# LDHD (Lactate dehydrogenase D), Sus scrofa [F1S451]

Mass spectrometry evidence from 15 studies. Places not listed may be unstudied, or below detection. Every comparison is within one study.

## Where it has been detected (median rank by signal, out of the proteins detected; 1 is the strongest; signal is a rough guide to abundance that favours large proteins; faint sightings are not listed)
duodenum — rank 570 of 3500 (1 study)
stomach fundus — rank 580 of 2400 (1 study)
liver — rank 740 of 3700 (2 studies, 540 to 940)
stomach pylorus — rank 760 of 3000 (1 study)
vocal fold — rank 640 of 1600 (1 study)
distal colon — rank 980 of 3200 (1 study)
kidney — rank 1000 of 3300 (1 study)
pancreas — rank 1500 of 6500 (2 studies, 970 to 2000)
glomerulus — rank 690 of 1400 (1 study)
left atrium — rank 1400 of 5200 (1 study)
jejunum — rank 1100 of 3500 (1 study)
right ventricle — rank 1700 of 5000 (1 study)
small intestine submucosa — rank 910 of 1300 (1 study)
right atrium — rank 1900 of 5200 (1 study)
skeletal muscle — rank 1600 of 3000 (1 study)
left ventricle — rank 2200 of 5000 (1 study)
heart — rank 1500 of 2400 (1 study)
pancreatic ductal organoids — rank 2900 of 8300 (1 study)
ileum — rank 2000 of 3300 (1 study)
proximal colon — rank 2300 of 3500 (1 study)
anterior pituitary cells — rank 3400 of 6400 (1 study)
longissimus dorsi muscle — rank 3300 of 5100 (1 study)

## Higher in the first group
6 months vs 0 months old, large-body Lijiang pigs — longissimus dorsi muscle of large-body Lijiang pigs — 7.7x (n=3)
6 months vs 0 months old, small-body Lijiang pigs — longissimus dorsi muscle of small-body Lijiang pigs — 2.1x (n=3)

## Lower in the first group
PEDV infection vs uninfected control — jejunum of 7-day-old piglets — 1.6x (n=7)
Duchenne muscular dystrophy model (DMD exon 52 deletion) vs wild type — skeletal muscle (tibialis cranialis) of 3.5-month-old pigs — 2.1x (n=3)